**Dll1 Delta-like protein 1, Mus musculus**

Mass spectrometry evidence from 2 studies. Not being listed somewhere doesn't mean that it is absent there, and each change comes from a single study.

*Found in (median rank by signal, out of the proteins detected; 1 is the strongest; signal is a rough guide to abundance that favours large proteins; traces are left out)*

- anterior presomitic mesoderm	#4100 of 7500 (1 study)
- posterior presomitic mesoderm	#4400 of 7400 (1 study)
- somites	#5000 of 7800 (1 study)

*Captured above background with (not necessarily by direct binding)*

- DLL1-StrepFlag pull-down vs wild type control pull-down [anti-Flag pull-downs from E10.5 mouse embryos]: quantified only in DLL1-StrepFlag (n=7)

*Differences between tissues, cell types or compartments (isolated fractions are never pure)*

- somites vs anterior PSM at timepoint 2 [Mus musculus]: 8.2x lower (n=4)
- somites vs anterior PSM at timepoint 3 [Mus musculus]: 4.9x lower (n=4)
- somites vs anterior PSM at timepoint 4 [Mus musculus]: 5x lower (n=4)